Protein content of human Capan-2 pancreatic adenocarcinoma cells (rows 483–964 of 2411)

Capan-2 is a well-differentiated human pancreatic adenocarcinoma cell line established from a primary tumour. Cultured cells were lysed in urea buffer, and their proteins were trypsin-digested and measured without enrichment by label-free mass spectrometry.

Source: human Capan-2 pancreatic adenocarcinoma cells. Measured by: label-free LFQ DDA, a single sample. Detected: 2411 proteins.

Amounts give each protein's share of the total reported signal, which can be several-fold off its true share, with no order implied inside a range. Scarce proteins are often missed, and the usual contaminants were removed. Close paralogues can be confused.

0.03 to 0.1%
* ACADVL
* ANXA7
* AP1B1
* ARF4
* ARPC3
* BANF1
* BOLA2
* BTF3
* CAD
* CBX3
* CBX5
* CNN2
* COX4I1
* DSG2
* EIF2S2
* EIF3E
* EIF3I
* EIF6
* GLRX3
* GOT1
* HDLBP
* LMNB2
* LUC7L2
* MACROH2A1
* MAP4
* MARCKS
* MCM2
* MCM3
* MCM7
* MT2A/MT1M/MT1G
* NAMPT
* NSFL1C
* PAK2
* PKP3
* PRPF8
* PSMD13
* PSMD4
* RAD23B
* RBBP4
* RCN1
* RPL13A/RPL13AP3
* RPL28
* RPL35
* RPS26/RPS26P11
* SH3BGRL3
* SLC3A2
* SNRNP70
* SRSF6
* SRSF7
* SUGT1
* TPD52L2
* TPR
* UBE2N
* VASP
* WARS1

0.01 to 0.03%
* ABCE1
* ACAT2
* ACIN1
* ACO2
* ACOT9
* ACSL3
* ACTR1A
* ADAR
* ADH5
* ADK
* ADSS2
* AFAP1L2
* AHNAK2
* AIFM1
* AK2
* ALDH18A1
* ALDH3A1
* ALDH7A1
* ALDH9A1
* ALYREF
* ANP32B
* ANP32E
* AP2B1
* APEH
* APLP2
* APMAP
* APP
* APRT
* ARHGDIB
* ARPC4
* ARPC5
* ASPH
* ATAD3A
* ATL3
* ATOX1
* ATP2A2
* ATP5F1C
* ATP5PB
* ATP5PF
* ATXN2L
* BCAP31
* BCLAF1
* BPNT1
* BSG
* BUB3
* C1QBP
* CAB39
* CALB2
* CAPRIN1
* CARHSP1
* CAV1
* CCAR2
* CCDC6
* CD151
* CDA
* CDC37
* CDV3
* CHD4
* CHMP4B
* CHORDC1
* CLTA
* CMPK1
* CNBP
* CNDP2
* CNPY2
* COMT
* COPE
* CORO1C
* COX5A
* COX5B
* CPNE3
* CPT1A
* CSDE1
* CSNK2A1/CSNK2A3
* CSNK2B
* CSRP1
* CSTB
* CTBP1
* CTPS1
* CUL4B
* CYC1
* CYFIP1
* DAZAP1
* DBNL
* DCTN2
* DDOST
* DDT/DDTL
* DDX1
* DDX21
* DDX46
* DDX6
* DECR1
* DEK
* DIAPH1
* DKC1
* DLAT
* DLST
* DNAJA1
* DNAJA2
* DNAJC9
* DNM1L
* DPP3
* DTYMK
* DUT
* DYNC1I2
* DYNLL1
* ECH1
* EEF1A2
* EFHD2
* EFTUD2
* EGFR
* EHD1
* EIF2A
* EIF3D
* EIF3G
* EIF3H
* EIF3K
* EIF3L
* EIF3M
* EIF4A3
* EIF4G2
* EIF5
* EIF5B
* ELAVL1
* ELOB
* ELOC
* EML4
* EPB41L1
* EPB41L2
* EPHA2
* EPS8L2
* ERP29
* ERP44
* ESD
* ESYT1
* ETF1
* FABP5
* FAM120A
* FARSB
* FAU
* FBL
* FBLN1
* FEN1
* FH
* FHL1
* FSCN1
* FUBP3
* G3BP2
* GALE
* GALNT2
* GCN1
* GGCT
* GLG1
* GLO1
* GLOD4
* GMFB
* GNAI2
* GNB1
* GNB2
* GNPNAT1
* GOLM1
* GPRC5A
* GRPEL1
* GSR
* GSS
* GSTK1
* HMGCS1
* HNRNPDL
* HNRNPUL1
* HPCAL1
* HPRT1
* HSD17B10
* HSD17B4
* HSP90AB2P
* HSPA2
* HUWE1
* IARS2
* IDE
* IDH2
* IDI1
* IL18
* INF2
* INPP4B
* IPO4
* ISG15
* ITGA2
* ITGA3
* ITGA6
* ITGB6
* JPT1
* JPT2
* KLC1
* KLK6
* KPNA2
* KPNA4
* LAD1
* LAMC2
* LAP3
* LARS1
* LBR
* LCN2
* LMAN1
* LMAN2
* LMO7
* LRBA
* LRPAP1
* LRRC47
* LRRC59
* LRRFIP1
* LYPLA1
* MACF1
* MAP2K1
* MARS1
* MAT2A
* MAT2B
* MCM5
* MEAK7
* MESD
* METAP1
* MT-CO2
* MTCH2
* MTPN
* MYL1/MYL3
* MYO1C
* NAA15
* NAP1L4
* NARS1
* NCAPD2
* NDUFAB1
* NHERF1
* NIBAN2
* NOLC1
* NOP56
* NOP58
* NPC2
* NSUN2
* NUCB1
* NUDT21
* NUDT5
* NUP93
* OCIAD2
* OGDH
* PABPC4
* PAFAH1B2
* PAFAH1B3
* PDAP1
* PDCD6
* PDHA1
* PDHB
* PDLIM5
* PDLIM7
* PDXK
* PFDN2
* PFN2
* PGM1
* PICALM
* PNP
* POP1
* POR
* PPIF
* PPM1G
* PPP2CA
* PPT1
* PRDX2
* PRDX4
* PRMT1
* PRMT5
* PRPS1
* PSMA2
* PSMB2
* PSMB3
* PSMB4
* PSMB5
* PSMB6
* PSMB7
* PSMC4
* PSMD12
* PSMD3
* PSMD6
* PSMD7
* PSPC1
* PTPN1
* PUF60
* PYGB
* RAB14
* RAB1A
* RAB1B
* RAB2A/RAB2B
* RAB5C
* RAB6A
* RAD50
* RALY
* RANBP2
* RANGAP1
* RBM14
* RBM25
* RBM3
* RBM39
* RDX
* REXO2
* RHOG
* ROCK2
* RPA1
* RPL14
* RPL19
* RPL23
* RPL30
* RPL35A
* RPL36AL/RPL36A
* RPL37A
* RPL38
* RPL39P5/RPL39
* RPS10/RPS10P5
* RPS15
* RPS17
* RPS23
* RPS24
* RPS29
* RPS6
* RSL1D1
* RTCB
* RTN3
* S100A13
* S100A16
* SAFB
* SARG
* SARNP
* SBDS
* SCAMP1
* SCP2
* SCRN1
* SDCBP
* SDF4
* SDHA
* SEC31A
* SEPTIN11
* SERPINB6
* SF1
* SF3A1
* SF3A3
* SFXN1
* SH3BGRL
* SKP1
* SLC25A3
* SLIRP
* SMC1A
* SMC2
* SMC3
* SMC4
* SMS
* SNRNP200
* SNRPA1
* SNRPD3
* SNRPF
* SNU13
* SPINT2
* SQOR
* SRP14
* SRRM2
* SRRT
* SRSF2
* SSBP1
* SSRP1
* ST13/ST13P4/ST13P5
* STAM
* STAT1
* STAU1
* STK24
* STRAP
* SUB1
* SULT1A4
* SUMO1
* TARDBP
* TBL1XR1
* TCEA1
* TFG
* THRAP3
* TJP1
* TM9SF2
* TM9SF3
* TMED10
* TMOD3
* TMPO
* TMX1
* TNPO1
* TOP1
* TPP2
* TRAP1
* TRIM25
* TRIP6
* TSN
* TTLL12
* TUBA4A
* TUBB3
* TWF1
* TWF2
* TXNL1
* TXNRD1
* U2AF1
* U2AF2
* UBA2
* UBA6
* UBAP2L
* UBE2C
* UBE2I
* UBE2K
* UBE2L3
* UBE2V1
* UBQLN1
* UBR4
* UCHL3
* UGGT1
* UGP2
* UQCRC2
* USO1
* USP5
* VAPA
* VARS1
* VAT1
* VDAC3
* VPS26A
* VPS29
* XPNPEP1
* YARS1
* YBX3
* ZC3HAV1
* ZYX